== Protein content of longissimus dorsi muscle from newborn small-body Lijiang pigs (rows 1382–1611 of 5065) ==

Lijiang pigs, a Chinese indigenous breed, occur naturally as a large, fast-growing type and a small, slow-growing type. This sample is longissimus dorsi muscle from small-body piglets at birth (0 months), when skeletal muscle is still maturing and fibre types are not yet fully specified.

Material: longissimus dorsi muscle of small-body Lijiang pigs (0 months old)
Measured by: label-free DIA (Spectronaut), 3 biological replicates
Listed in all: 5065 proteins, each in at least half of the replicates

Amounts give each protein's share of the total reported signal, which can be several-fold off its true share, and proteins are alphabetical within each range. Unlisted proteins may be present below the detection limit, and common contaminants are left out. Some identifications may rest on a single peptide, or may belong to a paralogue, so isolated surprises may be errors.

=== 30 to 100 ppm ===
{"gene or accession": "ABHD10", "protein id": "ENSSSCP00000044622.1", "protein name": "abhydrolase domain containing 10, depalmitoylase"}
{"gene or accession": "ABLIM2", "protein id": "ENSSSCP00000009296.4", "protein name": "actin binding LIM protein family member 2"}
{"gene or accession": "ACTR3", "protein id": "ENSSSCP00000016650.3", "protein name": "actin related protein 3"}
{"gene or accession": "ADI1", "protein id": "ENSSSCP00000022476.1", "protein name": "acireductone dioxygenase 1"}
{"gene or accession": "ADPRS", "protein id": "ENSSSCP00000003939.4", "protein name": "ADP-ribosylserine hydrolase"}
{"gene or accession": "ADRM1", "protein id": "ENSSSCP00000054186.2", "protein name": "ADRM1 26S proteasome ubiquitin receptor"}
{"gene or accession": "AFG3L2", "protein id": "ENSSSCP00000074698.1", "protein name": "AFG3 like matrix AAA peptidase subunit 2"}
{"gene or accession": "AGO2", "protein id": "ENSSSCP00000006345.4", "protein name": "argonaute RISC catalytic component 2"}
{"gene or accession": "AHSA1", "protein id": "ENSSSCP00000002608.2", "protein name": "activator of HSP90 ATPase activity 1"}
{"gene or accession": "AKR1C8", "protein id": "ENSSSCP00000078818.1", "protein name": "aldo-keto reductase family 1 member C8"}
{"gene or accession": "AKT1S1", "protein id": "ENSSSCP00000003466.3", "protein name": "AKT1 substrate 1"}
{"gene or accession": "AKT2", "protein id": "ENSSSCP00000028838.3", "protein name": "AKT serine/threonine kinase 2"}
{"gene or accession": "ALAD", "protein id": "ENSSSCP00000055833.2", "protein name": "aminolevulinate dehydratase"}
{"gene or accession": "ALDH16A1", "protein id": "ENSSSCP00000003435.4", "protein name": "aldehyde dehydrogenase 16 family member A1"}
{"gene or accession": "ALDH1L2", "protein id": "ENSSSCP00000000893.5", "protein name": "aldehyde dehydrogenase 1 family member L2"}
{"gene or accession": "ALDH5A1", "protein id": "ENSSSCP00000064306.1", "protein name": "aldehyde dehydrogenase 5 family member A1"}
{"gene or accession": "AP1G1", "protein id": "ENSSSCP00000002957.5", "protein name": "adaptor related protein complex 1 subunit gamma 1"}
{"gene or accession": "AP2M1", "protein id": "ENSSSCP00000024773.4", "protein name": "adaptor related protein complex 2 subunit mu 1"}
{"gene or accession": "APEX1", "protein id": "ENSSSCP00000059451.1", "protein name": "apurinic/apyrimidinic endodeoxyribonuclease 1"}
{"gene or accession": "APIP", "protein id": "ENSSSCP00000071194.1", "protein name": "APAF1 interacting protein"}
{"gene or accession": "ARF6", "protein id": "Q007T5", "protein name": "ADP-ribosylation factor 6"}
{"gene or accession": "ARL8B", "protein id": "ENSSSCP00000012295.5", "protein name": "ADP ribosylation factor like GTPase 8B"}
{"gene or accession": "ATAD1", "protein id": "ENSSSCP00000075013.1", "protein name": "ATPase family AAA domain containing 1"}
{"gene or accession": "CA13", "protein id": "ENSSSCP00000006553.4", "protein name": "carbonic anhydrase 13"}
{"gene or accession": "CACNG1", "protein id": "Q2MJQ7", "protein name": "Voltage-dependent calcium channel gamma-1 subunit"}
{"gene or accession": "CACYBP", "protein id": "ENSSSCP00000016440.2", "protein name": "calcyclin binding protein"}
{"gene or accession": "CAP1", "protein id": "ENSSSCP00000003976.5", "protein name": "cyclase associated actin cytoskeleton regulatory protein 1"}
{"gene or accession": "CAPN3", "protein id": "ENSSSCP00000066545.2", "protein name": "calpain 3"}
{"gene or accession": "CD2BP2", "protein id": "ENSSSCP00000008320.4", "protein name": "CD2 cytoplasmic tail binding protein 2"}
{"gene or accession": "CD34", "protein id": "ENSSSCP00000038479.2", "protein name": "CD34 molecule"}
{"gene or accession": "CD93", "protein id": "ENSSSCP00000007579.3", "protein name": "CD93 molecule"}
{"gene or accession": "CDV3", "protein id": "ENSSSCP00000027746.2", "protein name": "CDV3 homolog"}
{"gene or accession": "CLIC4", "protein id": "ENSSSCP00000041861.1", "protein name": "chloride intracellular channel 4"}
{"gene or accession": "COL11A2", "protein id": "ENSSSCP00000001598.3", "protein name": "collagen type XI alpha 2 chain"}
{"gene or accession": "COL6A6", "protein id": "ENSSSCP00000070825.2", "protein name": "collagen type VI alpha 6 chain"}
{"gene or accession": "COPA", "protein id": "ENSSSCP00000006809.2", "protein name": "COPI coat complex subunit alpha"}
{"gene or accession": "CRIP2", "protein id": "ENSSSCP00000060786.2", "protein name": "cysteine rich protein 2"}
{"gene or accession": "CRPPA", "protein id": "ENSSSCP00000016287.4", "protein name": "CDP-L-ribitol pyrophosphorylase A"}
{"gene or accession": "CTBP1", "protein id": "ENSSSCP00000039126.2", "protein name": "C-terminal binding protein 1"}
{"gene or accession": "CTBP2", "protein id": "ENSSSCP00000011449.3", "protein name": "C-terminal binding protein 2"}
{"gene or accession": "DAP", "protein id": "ENSSSCP00000033825.1", "protein name": "death associated protein"}
{"gene or accession": "DBT", "protein id": "ENSSSCP00000036965.1", "protein name": "dihydrolipoamide branched chain transacylase E2"}
{"gene or accession": "DCPS", "protein id": "Q8MIZ3", "protein name": "m7GpppX diphosphatase"}
{"gene or accession": "DDO", "protein id": "A3KCL7", "protein name": "D-aspartate oxidase"}
{"gene or accession": "DENR", "protein id": "ENSSSCP00000010450.3", "protein name": "density regulated re-initiation and release factor"}
{"gene or accession": "DIABLO", "protein id": "ENSSSCP00000010461.3", "protein name": "diablo IAP-binding mitochondrial protein"}
{"gene or accession": "DMAC2L", "protein id": "ENSSSCP00000034229.1", "protein name": "distal membrane arm assembly component 2 like"}
{"gene or accession": "DNAJB1", "protein id": "ENSSSCP00000039721.3", "protein name": "DnaJ heat shock protein family (Hsp40) member B1"}
{"gene or accession": "DR1", "protein id": "ENSSSCP00000068832.1", "protein name": "down-regulator of transcription 1"}
{"gene or accession": "DSP", "protein id": "ENSSSCP00000001096.3", "protein name": "desmoplakin"}
{"gene or accession": "DSTN", "protein id": "ENSSSCP00000007548.4", "protein name": "destrin, actin depolymerizing factor"}
{"gene or accession": "DYNC1LI2", "protein id": "ENSSSCP00000059284.1", "protein name": "dynein cytoplasmic 1 light intermediate chain 2"}
{"gene or accession": "ECI2", "protein id": "ENSSSCP00000001070.3", "protein name": "enoyl-CoA delta isomerase 2"}
{"gene or accession": "EDF1", "protein id": "ENSSSCP00000057869.2", "protein name": "endothelial differentiation related factor 1"}
{"gene or accession": "EIF3D", "protein id": "ENSSSCP00000000145.2", "protein name": "eukaryotic translation initiation factor 3 subunit D"}
{"gene or accession": "EIF3L", "protein id": "ENSSSCP00000056553.2", "protein name": "eukaryotic translation initiation factor 3 subunit L"}
{"gene or accession": "ELN", "protein id": "ENSSSCP00000048714.3", "protein name": "elastin"}
{"gene or accession": "EMC1", "protein id": "ENSSSCP00000023646.3", "protein name": "ER membrane protein complex subunit 1"}
{"gene or accession": "ENSSSCP00000002115.2", "protein id": "ENSSSCP00000002115.2", "protein name": "SEC23 homolog A, COPII coat complex component"}
{"gene or accession": "ENSSSCP00000003205.3", "protein id": "ENSSSCP00000003205.3", "protein name": "eukaryotic translation initiation factor 3 subunit K"}
{"gene or accession": "ENSSSCP00000004246.3", "protein id": "ENSSSCP00000004246.3", "protein name": "ribosomal protein S8"}
{"gene or accession": "ENSSSCP00000007551.3", "protein id": "ENSSSCP00000007551.3", "protein name": "sorting nexin 5"}
{"gene or accession": "ENSSSCP00000008556.5", "protein id": "ENSSSCP00000008556.5", "protein name": "hydroxyacylglutathione hydrolase"}
{"gene or accession": "ENSSSCP00000008760.5", "protein id": "ENSSSCP00000008760.5", "protein name": ""}
{"gene or accession": "ENSSSCP00000010731.3", "protein id": "ENSSSCP00000010731.3", "protein name": "small nuclear ribonucleoprotein D3 polypeptide"}
{"gene or accession": "ENSSSCP00000012199.2", "protein id": "ENSSSCP00000012199.2", "protein name": "signal peptidase complex subunit 1"}
{"gene or accession": "ENSSSCP00000015028.2", "protein id": "ENSSSCP00000015028.2", "protein name": ""}
{"gene or accession": "ENSSSCP00000016772.2", "protein id": "ENSSSCP00000016772.2", "protein name": "pyridoxal phosphate binding protein"}
{"gene or accession": "ENSSSCP00000019511.4", "protein id": "ENSSSCP00000019511.4", "protein name": "profilin 2"}
{"gene or accession": "ENSSSCP00000019598.2", "protein id": "ENSSSCP00000019598.2", "protein name": ""}
{"gene or accession": "ENSSSCP00000024308.4", "protein id": "ENSSSCP00000024308.4", "protein name": ""}
{"gene or accession": "ENSSSCP00000025150.3", "protein id": "ENSSSCP00000025150.3", "protein name": ""}
{"gene or accession": "ENSSSCP00000026803.4", "protein id": "ENSSSCP00000026803.4", "protein name": "NADH:ubiquinone oxidoreductase subunit V3"}
{"gene or accession": "ENSSSCP00000027234.2", "protein id": "ENSSSCP00000027234.2", "protein name": ""}
{"gene or accession": "ENSSSCP00000029555.3", "protein id": "ENSSSCP00000029555.3", "protein name": "RBMX like 1"}
{"gene or accession": "ENSSSCP00000030653.3", "protein id": "ENSSSCP00000030653.3", "protein name": "RBMX like 1"}
{"gene or accession": "ENSSSCP00000031968.1", "protein id": "ENSSSCP00000031968.1", "protein name": ""}
{"gene or accession": "ENSSSCP00000032672.1", "protein id": "ENSSSCP00000032672.1", "protein name": ""}
{"gene or accession": "ENSSSCP00000035120.3", "protein id": "ENSSSCP00000035120.3", "protein name": ""}
{"gene or accession": "ENSSSCP00000044679.1", "protein id": "ENSSSCP00000044679.1", "protein name": ""}
{"gene or accession": "ENSSSCP00000052927.1", "protein id": "ENSSSCP00000052927.1", "protein name": ""}
{"gene or accession": "ENSSSCP00000055654.1", "protein id": "ENSSSCP00000055654.1", "protein name": "TSC22 domain family member 3"}
{"gene or accession": "ENSSSCP00000055721.3", "protein id": "ENSSSCP00000055721.3", "protein name": ""}
{"gene or accession": "ENSSSCP00000057380.1", "protein id": "ENSSSCP00000057380.1", "protein name": ""}
{"gene or accession": "ENSSSCP00000067114.2", "protein id": "ENSSSCP00000067114.2", "protein name": "profilin 2"}
{"gene or accession": "ENSSSCP00000068542.1", "protein id": "ENSSSCP00000068542.1", "protein name": ""}
{"gene or accession": "ENSSSCP00000068890.1", "protein id": "ENSSSCP00000068890.1", "protein name": "small integral membrane protein 20"}
{"gene or accession": "ENSSSCP00000071507.2", "protein id": "ENSSSCP00000071507.2", "protein name": ""}
{"gene or accession": "ENSSSCP00000074945.1", "protein id": "ENSSSCP00000074945.1", "protein name": ""}
{"gene or accession": "ENSSSCP00000080601.1", "protein id": "ENSSSCP00000080601.1", "protein name": "GABA type A receptor associated protein like 2"}
{"gene or accession": "ESYT1", "protein id": "ENSSSCP00000000399.4", "protein name": "extended synaptotagmin 1"}
{"gene or accession": "ETF1", "protein id": "ENSSSCP00000015251.2", "protein name": "eukaryotic translation termination factor 1"}
{"gene or accession": "FAM180B", "protein id": "ENSSSCP00000014058.3", "protein name": "family with sequence similarity 180 member B"}
{"gene or accession": "FCRL6", "protein id": "ENSSSCP00000079515.1", "protein name": "Fc receptor like 6"}
{"gene or accession": "FDPS", "protein id": "ENSSSCP00000006940.2", "protein name": "farnesyl diphosphate synthase"}
{"gene or accession": "FKBP10", "protein id": "ENSSSCP00000070305.2", "protein name": "FKBP prolyl isomerase 10"}
{"gene or accession": "FSD2", "protein id": "ENSSSCP00000001973.3", "protein name": "fibronectin type III and SPRY domain containing 2"}
{"gene or accession": "GAA", "protein id": "ENSSSCP00000018179.4", "protein name": "alpha glucosidase"}
{"gene or accession": "GBE1", "protein id": "ENSSSCP00000060300.2", "protein name": "1,4-alpha-glucan branching enzyme 1"}
{"gene or accession": "GGCT", "protein id": "ENSSSCP00000072697.2", "protein name": "gamma-glutamylcyclotransferase"}
{"gene or accession": "GMPPB", "protein id": "ENSSSCP00000075970.1", "protein name": "GDP-mannose pyrophosphorylase B"}
{"gene or accession": "GNA11", "protein id": "ENSSSCP00000019751.1", "protein name": "G protein subunit alpha 11"}
{"gene or accession": "GNAI3", "protein id": "ENSSSCP00000007279.2", "protein name": "G protein subunit alpha i3"}
{"gene or accession": "GOLIM4", "protein id": "ENSSSCP00000044855.2", "protein name": "golgi integral membrane protein 4"}
{"gene or accession": "H2AC21", "protein id": "ENSSSCP00000007111.1", "protein name": "H2A clustered histone 21"}
{"gene or accession": "HARS1", "protein id": "ENSSSCP00000078264.1", "protein name": "histidyl-tRNA synthetase 1"}
{"gene or accession": "HIBCH", "protein id": "ENSSSCP00000033663.2", "protein name": "3-hydroxyisobutyryl-CoA hydrolase"}
{"gene or accession": "HNMT", "protein id": "ENSSSCP00000036353.1", "protein name": "histamine N-methyltransferase"}
{"gene or accession": "HUWE1", "protein id": "ENSSSCP00000013120.3", "protein name": "HECT, UBA and WWE domain containing E3 ubiquitin protein ligase 1"}
{"gene or accession": "ILVBL", "protein id": "ENSSSCP00000014703.3", "protein name": "ilvB acetolactate synthase like"}
{"gene or accession": "IQGAP1", "protein id": "ENSSSCP00000001984.4", "protein name": "IQ motif containing GTPase activating protein 1"}
{"gene or accession": "ISYNA1", "protein id": "ENSSSCP00000048618.1", "protein name": "inositol-3-phosphate synthase 1"}
{"gene or accession": "ITIH2", "protein id": "ENSSSCP00000011867.4", "protein name": "inter-alpha-trypsin inhibitor heavy chain 2"}
{"gene or accession": "ITIH3", "protein id": "ENSSSCP00000012202.5", "protein name": "inter-alpha-trypsin inhibitor heavy chain 3"}
{"gene or accession": "KDM3B", "protein id": "ENSSSCP00000015245.5", "protein name": "lysine demethylase 3B"}
{"gene or accession": "KLC1", "protein id": "ENSSSCP00000039401.3", "protein name": "kinesin light chain 1"}
{"gene or accession": "L2HGDH", "protein id": "ENSSSCP00000034040.3", "protein name": "L-2-hydroxyglutarate dehydrogenase"}
{"gene or accession": "LETM1", "protein id": "ENSSSCP00000030822.3", "protein name": "leucine zipper and EF-hand containing transmembrane protein 1"}
{"gene or accession": "LIN7C", "protein id": "ENSSSCP00000027907.1", "protein name": "lin-7 homolog C, crumbs cell polarity complex component"}
{"gene or accession": "LPP", "protein id": "ENSSSCP00000012582.5", "protein name": "LIM domain containing preferred translocation partner in lipoma"}
{"gene or accession": "LRRC47", "protein id": "ENSSSCP00000049377.1", "protein name": "leucine rich repeat containing 47"}
{"gene or accession": "LSM8", "protein id": "ENSSSCP00000017606.2", "protein name": "LSM8 homolog, U6 small nuclear RNA associated"}
{"gene or accession": "MAP2K2", "protein id": "ENSSSCP00000029885.3", "protein name": "mitogen-activated protein kinase kinase 2"}
{"gene or accession": "MAPK12", "protein id": "ENSSSCP00000058596.2", "protein name": "mitogen-activated protein kinase 12"}
{"gene or accession": "MAT2A", "protein id": "ENSSSCP00000024328.3", "protein name": "methionine adenosyltransferase 2A"}
{"gene or accession": "MAT2B", "protein id": "ENSSSCP00000027603.2", "protein name": "methionine adenosyltransferase 2B"}
{"gene or accession": "MDP1", "protein id": "ENSSSCP00000050889.1", "protein name": "magnesium dependent phosphatase 1"}
{"gene or accession": "MECP2", "protein id": "ENSSSCP00000013606.6", "protein name": "methyl-CpG binding protein 2"}
{"gene or accession": "MGST3", "protein id": "ENSSSCP00000006744.2", "protein name": "microsomal glutathione S-transferase 3"}
{"gene or accession": "MRPL38", "protein id": "ENSSSCP00000018219.2", "protein name": "mitochondrial ribosomal protein L38"}
{"gene or accession": "MSI2", "protein id": "ENSSSCP00000030486.3", "protein name": "musashi RNA binding protein 2"}
{"gene or accession": "MTMR8", "protein id": "ENSSSCP00000024281.2", "protein name": "myotubularin related protein 8"}
{"gene or accession": "MYH4", "protein id": "Q9TV62", "protein name": "Myosin-4"}
{"gene or accession": "MYO18A", "protein id": "ENSSSCP00000018841.4", "protein name": "myosin XVIIIA"}
{"gene or accession": "NAP1L1", "protein id": "ENSSSCP00000000553.2", "protein name": "nucleosome assembly protein 1 like 1"}
{"gene or accession": "ND1", "protein id": "ENSSSCP00000019135.3", "protein name": "mitochondrially encoded NADH:ubiquinone oxidoreductase core subunit 1"}
{"gene or accession": "NFIC", "protein id": "ENSSSCP00000035783.3", "protein name": "nuclear factor I C"}
{"gene or accession": "NFU1", "protein id": "ENSSSCP00000026851.3", "protein name": "NFU1 iron-sulfur cluster scaffold"}
{"gene or accession": "NIN", "protein id": "ENSSSCP00000005400.4", "protein name": "ninein"}
{"gene or accession": "NLN", "protein id": "ENSSSCP00000017773.3", "protein name": "neurolysin"}
{"gene or accession": "NOP58", "protein id": "ENSSSCP00000051914.1", "protein name": "NOP58 ribonucleoprotein"}
{"gene or accession": "NPEPL1", "protein id": "ENSSSCP00000008018.1", "protein name": "aminopeptidase like 1"}
{"gene or accession": "NUP93", "protein id": "ENSSSCP00000041757.1", "protein name": "nucleoporin 93"}
{"gene or accession": "NXN", "protein id": "ENSSSCP00000022440.3", "protein name": "nucleoredoxin"}
{"gene or accession": "OPA1", "protein id": "ENSSSCP00000060068.2", "protein name": "OPA1 mitochondrial dynamin like GTPase"}
{"gene or accession": "OSBP", "protein id": "ENSSSCP00000013959.3", "protein name": "oxysterol binding protein"}
{"gene or accession": "PC", "protein id": "ENSSSCP00000074724.1", "protein name": "pyruvate carboxylase"}
{"gene or accession": "PCBD1", "protein id": "ENSSSCP00000010955.1", "protein name": "pterin-4 alpha-carbinolamine dehydratase 1"}
{"gene or accession": "PDAP1", "protein id": "ENSSSCP00000058197.2", "protein name": "PDGFA associated protein 1"}
{"gene or accession": "PDCL3", "protein id": "ENSSSCP00000044367.1", "protein name": "phosducin like 3"}
{"gene or accession": "PDIA5", "protein id": "ENSSSCP00000012642.3", "protein name": "protein disulfide isomerase family A member 5"}
{"gene or accession": "PGM3", "protein id": "ENSSSCP00000004806.5", "protein name": "phosphoglucomutase 3"}
{"gene or accession": "PHKG1", "protein id": "ENSSSCP00000008272.3", "protein name": "phosphorylase kinase catalytic subunit gamma 1"}
{"gene or accession": "PKIA", "protein id": "ENSSSCP00000006574.3", "protein name": "cAMP-dependent protein kinase inhibitor alpha"}
{"gene or accession": "PPP1R12A", "protein id": "ENSSSCP00000066878.2", "protein name": "protein phosphatase 1 regulatory subunit 12A"}
{"gene or accession": "PQBP1", "protein id": "ENSSSCP00000048164.1", "protein name": "polyglutamine binding protein 1"}
{"gene or accession": "PRPF19", "protein id": "ENSSSCP00000013941.2", "protein name": "pre-mRNA processing factor 19"}
{"gene or accession": "PSMC1", "protein id": "ENSSSCP00000002634.2", "protein name": "proteasome 26S subunit, ATPase 1"}
{"gene or accession": "PSMD6", "protein id": "ENSSSCP00000012248.3", "protein name": "proteasome 26S subunit, non-ATPase 6"}
{"gene or accession": "PSMD8", "protein id": "ENSSSCP00000051430.1", "protein name": "proteasome 26S subunit, non-ATPase 8"}
{"gene or accession": "PSMF1", "protein id": "ENSSSCP00000022492.2", "protein name": "proteasome inhibitor subunit 1"}
{"gene or accession": "PTGES2", "protein id": "ENSSSCP00000006036.3", "protein name": "prostaglandin E synthase 2"}
{"gene or accession": "PUF60", "protein id": "ENSSSCP00000053976.1", "protein name": "poly(U) binding splicing factor 60"}
{"gene or accession": "PURA", "protein id": "ENSSSCP00000070354.1", "protein name": "purine rich element binding protein A"}
{"gene or accession": "PURB", "protein id": "ENSSSCP00000038773.1", "protein name": "purine rich element binding protein B"}
{"gene or accession": "PXN", "protein id": "ENSSSCP00000070084.1", "protein name": "paxillin"}
{"gene or accession": "QARS1", "protein id": "ENSSSCP00000032503.1", "protein name": "glutaminyl-tRNA synthetase 1"}
{"gene or accession": "QKI", "protein id": "ENSSSCP00000051820.2", "protein name": "QKI, KH domain containing RNA binding"}
{"gene or accession": "RAB12", "protein id": "ENSSSCP00000032849.2", "protein name": "RAB12, member RAS onco family"}
{"gene or accession": "RABGGTA", "protein id": "A5A779", "protein name": "Geranylgeranyl transferase type-2 subunit alpha"}
{"gene or accession": "RAP2C", "protein id": "ENSSSCP00000023405.1", "protein name": "RAP2C, member of RAS onco family"}
{"gene or accession": "RARS1", "protein id": "ENSSSCP00000018027.3", "protein name": "arginyl-tRNA synthetase 1"}
{"gene or accession": "RBM14", "protein id": "ENSSSCP00000051211.1", "protein name": "RNA binding motif protein 14"}
{"gene or accession": "RBM8A", "protein id": "ENSSSCP00000023758.2", "protein name": "RNA binding motif protein 8A"}
{"gene or accession": "RCC1", "protein id": "ENSSSCP00000027329.2", "protein name": "regulator of chromosome condensation 1"}
{"gene or accession": "RCN1", "protein id": "ENSSSCP00000014150.3", "protein name": "reticulocalbin 1"}
{"gene or accession": "RGN", "protein id": "ENSSSCP00000028730.3", "protein name": "regucalcin"}
{"gene or accession": "RHEB", "protein id": "ENSSSCP00000017414.3", "protein name": "Ras homolog, mTORC1 binding"}
{"gene or accession": "RHOA", "protein id": "ENSSSCP00000045785.1", "protein name": "ras homolog family member A"}
{"gene or accession": "RPL18A", "protein id": "ENSSSCP00000045882.1", "protein name": "ribosomal protein L18a"}
{"gene or accession": "RPL24", "protein id": "ENSSSCP00000038050.1", "protein name": "ribosomal protein L24"}
{"gene or accession": "RPL38", "protein id": "ENSSSCP00000042077.2", "protein name": "ribosomal protein L38"}
{"gene or accession": "RPS15", "protein id": "P62844", "protein name": "Small ribosomal subunit protein uS19"}
{"gene or accession": "RPS16", "protein id": "ENSSSCP00000027401.2", "protein name": "ribosomal protein S16"}
{"gene or accession": "S100A6", "protein id": "ENSSSCP00000020154.2", "protein name": "S100 calcium binding protein A6"}
{"gene or accession": "SARS1", "protein id": "ENSSSCP00000007290.3", "protein name": "seryl-tRNA synthetase 1"}
{"gene or accession": "SCARB2", "protein id": "ENSSSCP00000009582.2", "protein name": "scavenger receptor class B member 2"}
{"gene or accession": "SCCPDH", "protein id": "ENSSSCP00000011584.3", "protein name": ""}
{"gene or accession": "SCRN3", "protein id": "ENSSSCP00000020459.3", "protein name": "secernin 3"}
{"gene or accession": "SEC16A", "protein id": "ENSSSCP00000031629.2", "protein name": "SEC16 homolog A, endoplasmic reticulum export factor"}
{"gene or accession": "SERPING1", "protein id": "ENSSSCP00000014011.2", "protein name": "serpin family G member 1"}
{"gene or accession": "SH3GLB1", "protein id": "ENSSSCP00000041372.1", "protein name": "SH3 domain containing GRB2 like, endophilin B1"}
{"gene or accession": "SHMT1", "protein id": "ENSSSCP00000043754.2", "protein name": "serine hydroxymethyltransferase 1"}
{"gene or accession": "SLC25A24", "protein id": "ENSSSCP00000007303.4", "protein name": "solute carrier family 25 member 24"}
{"gene or accession": "SMTN", "protein id": "ENSSSCP00000060408.1", "protein name": "smoothelin"}
{"gene or accession": "SND1", "protein id": "ENSSSCP00000065887.1", "protein name": "staphylococcal nuclease and tudor domain containing 1"}
{"gene or accession": "SNRPA", "protein id": "ENSSSCP00000003248.3", "protein name": "small nuclear ribonucleoprotein polypeptide A"}
{"gene or accession": "SNX1", "protein id": "ENSSSCP00000063925.1", "protein name": "sorting nexin 1"}
{"gene or accession": "SOD1", "protein id": "ENSSSCP00000026815.3", "protein name": "superoxide dismutase 1"}
{"gene or accession": "SPAG7", "protein id": "ENSSSCP00000042646.3", "protein name": "sperm associated antigen 7"}
{"gene or accession": "SPCS2", "protein id": "ENSSSCP00000047246.2", "protein name": "signal peptidase complex subunit 2"}
{"gene or accession": "SRSF3", "protein id": "ENSSSCP00000001699.3", "protein name": "serine and arginine rich splicing factor 3"}
{"gene or accession": "SRSF6", "protein id": "ENSSSCP00000007842.4", "protein name": "serine and arginine rich splicing factor 6"}
{"gene or accession": "SSB", "protein id": "ENSSSCP00000057284.1", "protein name": "small RNA binding exonuclease protection factor La"}
{"gene or accession": "SSR1", "protein id": "ENSSSCP00000061020.1", "protein name": "signal sequence receptor subunit 1"}
{"gene or accession": "SSR3", "protein id": "ENSSSCP00000023129.1", "protein name": "signal sequence receptor subunit 3"}
{"gene or accession": "STAT5A", "protein id": "ENSSSCP00000018442.3", "protein name": "signal transducer and activator of transcription 5A"}
{"gene or accession": "STOML2", "protein id": "ENSSSCP00000034386.1", "protein name": "stomatin like 2"}
{"gene or accession": "STRN4", "protein id": "ENSSSCP00000003360.3", "protein name": "striatin 4"}
{"gene or accession": "SYNE2", "protein id": "ENSSSCP00000005492.3", "protein name": "spectrin repeat containing nuclear envelope protein 2"}
{"gene or accession": "TERB1", "protein id": "ENSSSCP00000056252.3", "protein name": "telomere repeat binding bouquet formation protein 1"}
{"gene or accession": "TIMM13", "protein id": "ENSSSCP00000080827.1", "protein name": "translocase of inner mitochondrial membrane 13"}
{"gene or accession": "TIPRL", "protein id": "ENSSSCP00000077903.1", "protein name": "TOR signaling pathway regulator"}
{"gene or accession": "TJP1", "protein id": "ENSSSCP00000034183.3", "protein name": "tight junction protein 1"}
{"gene or accession": "TMED9", "protein id": "ENSSSCP00000014924.3", "protein name": "transmembrane p24 trafficking protein 9"}
{"gene or accession": "TMEM126A", "protein id": "ENSSSCP00000040462.1", "protein name": "transmembrane protein 126A"}
{"gene or accession": "TMEM201", "protein id": "ENSSSCP00000003678.2", "protein name": "transmembrane protein 201"}
{"gene or accession": "TNMD", "protein id": "ENSSSCP00000013275.2", "protein name": "tenomodulin"}
{"gene or accession": "TOLLIP", "protein id": "ENSSSCP00000038545.2", "protein name": "toll interacting protein"}
{"gene or accession": "TOMM22", "protein id": "ENSSSCP00000000101.3", "protein name": "translocase of outer mitochondrial membrane 22"}
{"gene or accession": "TPP2", "protein id": "ENSSSCP00000022625.2", "protein name": "tripeptidyl peptidase 2"}
{"gene or accession": "TRIP10", "protein id": "ENSSSCP00000021140.3", "protein name": "thyroid hormone receptor interactor 10"}
{"gene or accession": "TSFM", "protein id": "ENSSSCP00000060895.1", "protein name": "Ts translation elongation factor, mitochondrial"}
{"gene or accession": "TXN2", "protein id": "ENSSSCP00000000148.4", "protein name": "thioredoxin 2"}
{"gene or accession": "TXNDC5", "protein id": "ENSSSCP00000046853.2", "protein name": "thioredoxin domain containing 5"}
{"gene or accession": "UBA3", "protein id": "ENSSSCP00000047581.3", "protein name": "ubiquitin like modifier activating enzyme 3"}
{"gene or accession": "UTRN", "protein id": "ENSSSCP00000054678.2", "protein name": "utrophin"}
{"gene or accession": "VARS1", "protein id": "ENSSSCP00000058218.2", "protein name": "valyl-tRNA synthetase 1"}
{"gene or accession": "XPNPEP1", "protein id": "ENSSSCP00000041715.1", "protein name": "X-prolyl aminopeptidase 1"}
{"gene or accession": "ZNF207", "protein id": "ENSSSCP00000018787.5", "protein name": "zinc finger protein 207"}